Caskin-2 (Caskin2) in Rattus norvegicus [D4A9T0]

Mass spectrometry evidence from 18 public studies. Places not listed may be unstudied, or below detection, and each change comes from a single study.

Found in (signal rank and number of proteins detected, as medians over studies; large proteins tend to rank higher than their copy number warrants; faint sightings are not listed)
glomerulus [no. 1700 of 6200 (1 study)]
spinal cord [no. 2700 of 6900 (2 studies, 1600 to 3800)]
lung [no. 2900 of 7600 (2 studies, 2700 to 3100)]
neurointermediate lobe of pituitary [no. 3000 of 7400 (2 studies, 2700 to 3300)]
medial prefrontal cortex [no. 2400 of 4500 (1 study)]
heart [no. 3000 of 6500 (2 studies, 2600 to 3400)]
kidney tubules [no. 3100 of 5900 (1 study)]
nucleus accumbens [no. 2800 of 4600 (1 study)]
kidney [no. 3600 of 7600 (2 studies, 3500 to 3700)]
liver [no. 3200 of 5200 (2 studies, 1300 to 5000)]
cardiomyocytes [no. 3300 of 5500 (1 study)]
frontal cortex [no. 3800 of 6700 (1 study)]
hippocampus [no. 4000 of 7300 (2 studies, 3300 to 4700)]
left ventricle [no. 3500 of 5400 (1 study)]
right ventricle [no. 3600 of 5300 (1 study)]
left atrium [no. 3700 of 5600 (1 study)]
right atrium [no. 3900 of 5700 (1 study)]

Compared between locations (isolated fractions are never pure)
tubules vs glomeruli, after ex vivo perifusion — Rattus norvegicus — 4.1× lower (n=3)

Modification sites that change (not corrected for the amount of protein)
S699 phosphorylation (D4A9T0): DNP vs untreated — differentiated rat L6 myotubes — 1.6× higher (n=4)
S874 and/or S875 phosphorylation (D4A9T0): aripiprazole vs untreated — differentiated rat L6 myotubes — 3.3× higher (n=4)
S874 and/or S875 phosphorylation (D4A9T0): thapsigargin vs untreated — differentiated rat L6 myotubes — 1.6× higher (n=4)